== Homo sapiens WDR36 – WD repeat-containing protein 36 (entries 1 to 261 of 785) ==

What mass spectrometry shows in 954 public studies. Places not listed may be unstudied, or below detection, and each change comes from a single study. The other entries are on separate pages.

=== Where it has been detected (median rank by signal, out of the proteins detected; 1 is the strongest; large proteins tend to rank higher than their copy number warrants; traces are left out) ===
Flp-In T-REx 293 cells	#470 of 8300 (1 study)
MDA-MB-231-LM2 cells	#390 of 5600 (1 study)
PSN1 cells	#610 of 8900 (1 study)
soleus muscle	#500 of 5800 (1 study)
D283 Med cells	#680 of 9600 (1 study)
OCI-Ly1 cells	#640 of 7900 (1 study)
293T cells (Homo sapiens with Severe acute respiratory syndrome coronavirus 2)	#650 of 7600 (1 study)
urothelial tumoroids	#460 of 3800 (1 study)
high-grade glioma	#380 of 2300 (1 study)
N/TERT-1 keratinocytes	#660 of 6900 (1 study)
1321N1 cells	#820 of 11000 (1 study)
OV231 cells	#680 of 7200 (1 study)
KYSE-270 cells	#740 of 8300 (1 study)
HMy2.C1R cells	#740 of 7700 (1 study)
LS180 cells	#920 of 11000 (1 study)
CHP-212 cells	#390 of 1900 (1 study)
Huh7 cells (Homo sapiens with MERS coronavirus)	#740 of 6900 (1 study)
acute myeloid leukemia cells	#590 of 4300 (1 study)
urothelial tumor cells	#560 of 3700 (1 study)
RT-112 cells	#480 of 2600 (1 study)
cultured cancer cells	#860 of 8300 (1 study)
cervical squamous cell carcinoma cells	#750 of 6300 (1 study)
Huh7 cells (Homo sapiens with Severe acute respiratory syndrome coronavirus 2)	#840 of 7600 (1 study)
RCC4 cells	#790 of 6300 (1 study)
prostate cancer cells	#850 of 7100 (3 studies, 380 to 1200)
SK-N-BE(2) cells (Homo sapiens with Human alphaherpesvirus 3)	#760 of 5600 (1 study)
embryonic stem cells	#860 of 7100 (6 studies, 350 to 2400)
Flp-In 293 cells	#940 of 7700 (1 study)
SK-MEL-239 cells	#740 of 4700 (1 study)
giant cell tumor of bone cells	#910 of 7000 (1 study)
NALM-6 cells	#980 of 8100 (1 study)
JeKo-1 cells	#820 of 5500 (1 study)
293T cells	#800 of 5400 (2 studies, 630 to 980)
UM-UC-3 cells	#710 of 4100 (2 studies, 390 to 1000)
pancreatic cancer cells	#900 of 6300 (3 studies, 420 to 1700)
TIG-3 cells	#940 of 6700 (1 study)
VM-Cub-1 cells	#560 of 2400 (1 study)
low-grade serous ovarian cancer cells	#690 of 3400 (1 study)
cultured breast cell line	#990 of 6900 (1 study)
prostate tumor orthograft (Homo sapiens with Mus musculus)	#650 of 3000 (1 study)
proximal tubular epithelial cells	#960 of 6400 (1 study)
PEO1 cells	#960 of 6300 (1 study)
MEL202 R625G-DEG cells	#1100 of 7900 (1 study)
SW1710 cells	#630 of 2500 (1 study)
SUM159PT cells	#940 of 5600 (5 studies, 580 to 1600)
HEK293 Flp-In cells	#1200 of 8400 (1 study)
Hep3B2.1-7 cells	#1000 of 6600 (1 study)
LM2 cells	#1100 of 7400 (1 study)
Patu-T cells	#680 of 2800 (1 study)
HL-60 cells	#960 of 5500 (4 studies, 580 to 1300)
iPSC-derived cardiac cells	#1100 of 6800 (1 study)
OMM2.3 cells	#750 of 3300 (1 study)
A549 cells (Homo sapiens with Human adenovirus C serotype 5)	#990 of 5600 (1 study)
SU.86.86 cells	#1200 of 7900 (1 study)
OVCAR-3 cells	#1300 of 8700 (2 studies, 740 to 1800)
fibroblasts (Homo sapiens with Human betaherpesvirus 5)	#1100 of 6900 (1 study)
OE33 cells	#1000 of 5500 (1 study)
urothelial cells (Homo sapiens with BK polyomavirus)	#1200 of 7500 (1 study)
KM12 cells	#1100 of 6700 (1 study)
T-REx-293 cells	#1100 of 7100 (2 studies, 1000 to 1300)
HCT116 cells	#1000 of 5300 (33 studies, middle half 860 to 1300)
MelJuSo cells	#980 of 5000 (2 studies, 850 to 1100)
QBI-293 cells	#1200 of 7000 (1 study)
Calu-3 cells	#1200 of 7400 (2 studies, 890 to 1500)
osteosarcoma cells	#1200 of 7100 (1 study)
SCaBER cells	#1000 of 5400 (1 study)
Huh7 cells (Homo sapiens with SARS coronavirus)	#1100 of 6500 (1 study)
SKOV3-IP1 cells	#1100 of 6300 (1 study)
urothelial cells	#1200 of 7500 (1 study)
MDA-MB-435 cells	#640 of 2000 (1 study)
K562 cells	#1100 of 6200 (19 studies, middle half 810 to 1400)
trophectoderm-like cells	#1400 of 8600 (1 study)
tumor pericytes	#1100 of 5600 (1 study)
HBLAK cells	#720 of 2400 (1 study)
renal proximal tubular epithelial cells (Homo sapiens with BK polyomavirus)	#1300 of 7500 (1 study)
bone marrow mesenchymal stem cells	#1200 of 7100 (1 study)
SNU-423 cells	#1200 of 6600 (1 study)
T2 cells	#1000 of 4700 (1 study)
LUHMES cells	#1000 of 4700 (2 studies, 840 to 1200)
renal proximal tubular epithelial cells	#1300 of 7500 (1 study)
KCNR cells	#1400 of 8700 (1 study)
CD4+ T cells	#1300 of 7700 (3 studies, 330 to 2000)
naive pluripotent stem cells	#980 of 4300 (1 study)
H4 cells	#1100 of 5100 (1 study)
TEX cells	#1200 of 6800 (1 study)
SK-MEL-28 cells	#1300 of 7000 (2 studies, 1200 to 1400)
RKO cells	#1100 of 5600 (8 studies, middle half 1000 to 1300)
Calu-3 cells (Homo sapiens with Severe acute respiratory syndrome coronavirus 2)	#1300 of 7400 (4 studies, 1100 to 1900)
cancer cell lines	#1300 of 6900 (2 studies)
HEK293T cells	#1100 of 5500 (41 studies, middle half 870 to 1600)
iPSC-derived endothelial cells	#1300 of 6700 (1 study)
LS1034 cells	#1400 of 7900 (1 study)
SNU-C5 cells (Homo sapiens with Escherichia coli)	#1500 of 9100 (1 study)
NCI-H1568 cells	#1300 of 7200 (1 study)
NCI-H23 cells	#1100 of 5400 (2 studies, 970 to 1300)
induced pluripotent stem cells	#1300 of 7000 (20 studies, middle half 880 to 1700)
MIA PaCa-2 cells	#1200 of 5200 (11 studies, middle half 950 to 1300)
NCI-H292 cells	#1200 of 6000 (1 study)
GP2d cells	#1300 of 6200 (1 study)
MCF7 and T47D cells	#1400 of 7400 (1 study)
mesangial cells	#1300 of 6800 (1 study)
SCC13 cells	#1100 of 4400 (1 study)
HEL92.1.7 cells	#1200 of 5800 (1 study)
iPS cells	#950 of 3400 (5 studies, 710 to 2200)
MEG-01 cells	#1400 of 7300 (2 studies, 1200 to 1600)
HMC3 cells	#1500 of 8100 (2 studies, 1200 to 1800)
MAST109 cells	#1500 of 8700 (1 study)
SNU-C5 cells	#1500 of 8000 (1 study)
A375 cells	#1300 of 6000 (12 studies, middle half 950 to 1400)
Mast97 cells	#1500 of 8700 (1 study)
RC-K8 cells	#1500 of 7800 (1 study)
SW480 cells	#1400 of 6700 (8 studies, middle half 1300 to 1700)
U1 cells (Homo sapiens with Human immunodeficiency virus 1)	#1300 of 6400 (1 study)
A2780 cells	#1400 of 7300 (3 studies, 1200 to 1800)
LP-1 cells	#1500 of 8100 (1 study)
iPSC-derived neurons	#1400 of 6900 (5 studies, 1100 to 3600)
OV81.2 cells	#1400 of 7200 (1 study)
SIG-M5 cells	#1300 of 5800 (1 study)
pluripotent stem cells	#1300 of 5600 (1 study)
GAMG cells	#1400 of 7000 (2 studies, 1400 to 1500)
PLB-985 cells	#1300 of 5900 (1 study)
ovarian clear cell carcinoma cells	#1300 of 6100 (1 study)
HPAC cells	#1300 of 6100 (1 study)
A549 cells (Homo sapiens with Influenza A virus)	#1400 of 7100 (4 studies, 1000 to 2200)
451Lu cells	#1100 of 4000 (1 study)
ME-1 cells	#1300 of 5800 (1 study)
NIH:OVCAR-3 cells	#1200 of 4900 (1 study)
HEK293 cells	#1300 of 6000 (45 studies, middle half 970 to 1700)
SD-1 cells	#1300 of 5700 (1 study)
UT-7 cells	#1300 of 5900 (1 study)
HAP1 cells	#1500 of 7000 (12 studies, middle half 1300 to 1700)
Panc 10.05 cells	#1300 of 5500 (1 study)
ES-2 cells	#1200 of 4800 (1 study)
KG-1 cells	#1400 of 6000 (1 study)
PC-3 cells	#1400 of 6400 (9 studies, middle half 1100 to 2000)
diffuse intrinsic pontine glioma cells	#900 of 2600 (1 study)
SW1463 cells	#1700 of 8600 (1 study)
MO3.13 cells	#880 of 2400 (2 studies, 490 to 1300)
U937 cells	#1300 of 5400 (6 studies, 690 to 1800)
OCI-AML5 cells	#1400 of 5900 (1 study)
SW620 cells	#1500 of 6500 (5 studies, 1100 to 2900)
Kasumi-1 cells	#1300 of 5200 (2 studies, 1100 to 1600)
SK-N-BE(2)-C cells	#1200 of 4700 (1 study)
Jurkat cells	#1400 of 6200 (17 studies, middle half 990 to 1900)
liver sinusoidal endothelial cells	#1500 of 6800 (1 study)
stem cell-derived cerebral organoids	#1400 of 5600 (1 study)
MM6 cells	#1400 of 5900 (1 study)
LNCaP cells	#1400 of 6000 (7 studies, 800 to 3200)
PC-3 and PC-3M cells	#940 of 2600 (1 study)
SF188 cells	#960 of 2800 (1 study)
RD cells	#1600 of 7700 (2 studies, 1200 to 2000)
SH-SY5Y cells	#1600 of 7500 (13 studies, middle half 1300 to 2000)
cholangiocytes	#1600 of 7500 (1 study)
HCCLM3 cells	#1400 of 5800 (1 study)
LNCaP AI cells	#1500 of 6700 (1 study)
1411H cells	#850 of 2100 (1 study)
HT-1080 cells	#1300 of 5000 (5 studies, 760 to 2600)
LPS141 cells	#1500 of 6600 (1 study)
HPAF-II cells	#1300 of 4900 (1 study)
MDA-MB-468 cells	#1400 of 5600 (5 studies, 430 to 2100)
KBM-7 cells	#1600 of 7500 (1 study)
pancreatic stellate cells	#1200 of 4200 (1 study)
N/TERT keratinocytes	#1300 of 4700 (1 study)
92-1 cells	#1000 of 2900 (1 study)
Huh7 cells	#1600 of 7400 (9 studies, middle half 1000 to 2000)
colorectal cancer organoids	#1500 of 6300 (2 studies, 1200 to 1800)
HBEC3-KT cells	#1300 of 4600 (1 study)
H1299 cells	#1500 of 5900 (2 studies, 1300 to 1600)
THP-1 macrophages (Homo sapiens with Vaccinia virus)	#1600 of 7200 (1 study)
U-87 MG cells	#1700 of 7400 (3 studies, 1600 to 1700)
OCI-AML2 cells	#1400 of 5200 (2 studies, 1300 to 1500)
WM239A cells	#1600 of 7200 (1 study)
A549-ACE2 cells	#1500 of 5700 (3 studies, 1300 to 3100)
endothelial cells	#1000 of 2700 (2 studies, 600 to 1400)
Mono-Mac-6 cells	#1500 of 6000 (1 study)
HaCaT cells (Homo sapiens with Human alphaherpesvirus 1)	#1500 of 5800 (1 study)
AML blasts	#1500 of 5800 (2 studies, 880 to 2100)
Capan-2 cells	#1400 of 4900 (1 study)
SKM-1 cells	#1500 of 6000 (1 study)
U2OS cells	#1400 of 5000 (19 studies, middle half 1100 to 2000)
CCRF-CEM cells	#1200 of 3600 (1 study)
P12-ICHIKAWA cells	#1100 of 3300 (1 study)
neuroblastoma cells	#1200 of 3800 (1 study)
A375R cells	#1500 of 5600 (1 study)
ML-2 cells	#1500 of 5800 (1 study)
LS174T cells	#1400 of 4700 (2 studies, 1200 to 1500)
PNT1A cells	#1400 of 5300 (1 study)
H1792 cells	#1100 of 2900 (1 study)
Caco-2 cells (Homo sapiens with Severe acute respiratory syndrome coronavirus 2)	#1400 of 5200 (3 studies, 1300 to 2000)
CD34+ hematopoietic stem/progenitor cells	#1700 of 7000 (1 study)
NCI-H660 cells	#1900 of 9500 (1 study)
HPNE cells	#1400 of 4900 (1 study)
gastric cancer cell lines	#1700 of 7500 (1 study)
SK-MEL-2 cells	#1600 of 6600 (1 study)
RPMI-8226 cells	#1600 of 6200 (2 studies, 1500 to 1700)
SK-MEL-147 cells	#1800 of 8000 (1 study)
BT-20 cells	#1800 of 8100 (1 study)
Burkitt lymphoma tumor	#1400 of 4900 (1 study)
RH36 cells	#1300 of 4300 (1 study)
hTERT RPE-1 cells	#1700 of 7100 (3 studies, 1500 to 2500)
HFF-1 cells (Homo sapiens with Human betaherpesvirus 5)	#1500 of 5100 (1 study)
A549 cells (Homo sapiens with Influenza B virus)	#1500 of 5300 (1 study)
T-ALL cells	#1400 of 4800 (2 studies, 1400 to 1500)
MCF10A cells	#1600 of 6000 (8 studies, middle half 1100 to 2000)
SW1990 cells	#1700 of 7000 (1 study)
Hs 578T cells	#1600 of 5600 (2 studies, 1100 to 2000)
RS4;11 cells	#1600 of 5800 (1 study)
H460 cells	#1400 of 4800 (2 studies, 1300 to 1500)
THP-1 cells	#1500 of 5000 (16 studies, middle half 990 to 2400)
PL-21 cells	#1600 of 5700 (1 study)
A673 cells	#1600 of 5900 (2 studies, 850 to 2400)
CHLA-266 cells	#1100 of 2700 (1 study)
OCI-AML3 cells	#1400 of 4300 (3 studies, 800 to 2000)
lymphoblastoid cells	#1100 of 2700 (1 study)
BE(2)-C cells	#1600 of 5400 (2 studies, 1200 to 1900)
Ewing sarcoma cells	#1800 of 7300 (1 study)
A549-ACE2 cells (Homo sapiens with Severe acute respiratory syndrome coronavirus 2)	#1600 of 5700 (3 studies, 1300 to 3200)
H441 cells	#1800 of 7600 (3 studies, 1500 to 2000)
SK-N-BE(2) cells	#1700 of 6600 (2 studies, 660 to 2800)
EOL-1 cells	#1600 of 5900 (1 study)
KG-1a cells	#1600 of 6000 (1 study)
THP-1 cells (Homo sapiens with Semliki Forest virus)	#1500 of 4900 (1 study)
HD-MB03 cells	#1400 of 4300 (2 studies, 1300 to 1500)
22Rv1 cells	#1500 of 5100 (9 studies, middle half 1300 to 2100)
A-498 cells	#1600 of 5300 (2 studies)
SET-2 cells	#1700 of 5900 (1 study)
IGROV1 cells	#1600 of 5200 (1 study)
SUP-T1 cells	#1200 of 3100 (1 study)
SW48 cells	#1300 of 3400 (1 study)
umbilical vein endothelial cells	#1600 of 5600 (4 studies, 470 to 2500)
MOLM-13 cells	#1700 of 5800 (3 studies, 1600 to 1700)
T24 cells	#1900 of 7700 (2 studies, 1000 to 2800)
EGI-1 cells	#1700 of 5800 (1 study)
HepG2 cells	#1700 of 6000 (20 studies, middle half 1300 to 2300)
naive T cells	#1600 of 5400 (1 study)
K029A cells	#1800 of 6600 (1 study)
ChiPS4 cells	#1400 of 3900 (1 study)
1BR3-hTERT cells	#1900 of 7400 (1 study)
CuFi-5 cells	#1300 of 3700 (1 study)
NB4 cells	#1600 of 4900 (2 studies, 1500 to 1600)
DLD-1 cells	#1400 of 3800 (9 studies, middle half 1300 to 1500)
CD4+CCR6+ T cells	#1600 of 5000 (1 study)
HFFF-TERT fibroblasts (Homo sapiens with Vaccinia virus)	#1900 of 6900 (2 studies, 1000 to 2700)
glioma stem cells	#1900 of 7000 (3 studies, 1700 to 2200)
MOLT-16 cells	#1300 of 3400 (1 study)
organotypic epidermis	#1800 of 6700 (1 study)
peripheral blood leukemia cells	#1700 of 5600 (3 studies, 1500 to 1800)
skin tumor	#1800 of 6500 (1 study)
ARPE-19 cells	#1900 of 6600 (2 studies, 1500 to 2200)
143B cells	#1500 of 4500 (1 study)
HFFF-TERT fibroblasts	#1900 of 6900 (2 studies, 1000 to 2800)
MDA-MB-231 cells	#1600 of 4700 (30 studies, middle half 1100 to 2000)
A431 cells	#1800 of 6200 (4 studies, 1300 to 2500)
Ramos cells	#1500 of 4300 (4 studies, 1100 to 2600)
aortic smooth muscle cells	#1700 of 5300 (1 study)
EA.hy926 cells	#2000 of 7900 (2 studies, 1200 to 2900)
C3A cells	#1400 of 3400 (1 study)
SK-HEP-1 cells	#1400 of 3600 (1 study)
hESC-derived organoids	#2000 of 7200 (1 study)
JJN-3 cells	#2200 of 8400 (1 study)
patient-derived tumoroids	#1900 of 6600 (1 study)